Homo sapiens cDNA FLJ11308 fis, clone PLACE1010074, highly similar to Sorting nexin-2 (B3KML1)

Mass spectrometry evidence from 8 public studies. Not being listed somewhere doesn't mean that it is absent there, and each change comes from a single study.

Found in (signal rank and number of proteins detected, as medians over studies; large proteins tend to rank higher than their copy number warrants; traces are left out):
* coronary artery smooth muscle cells | no. 700 of 3600 (2 studies, 460 to 930)
* gingival fibroblasts (Homo sapiens with Human alphaherpesvirus 1) | no. 1200 of 5200 (1 study)
* T2 cells | no. 1200 of 4700 (1 study)
* liver microtissues | no. 780 of 1300 (1 study)
* craniopharyngioma | no. 1800 of 5300 (1 study)
* hTERT-BJ-5ta fibroblasts | no. 1200 of 2300 (1 study)

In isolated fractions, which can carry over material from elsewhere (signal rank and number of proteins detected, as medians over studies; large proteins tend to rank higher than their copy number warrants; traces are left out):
* monocyte-derived macrophages, cell surface | no. 260 of 890 (1 study)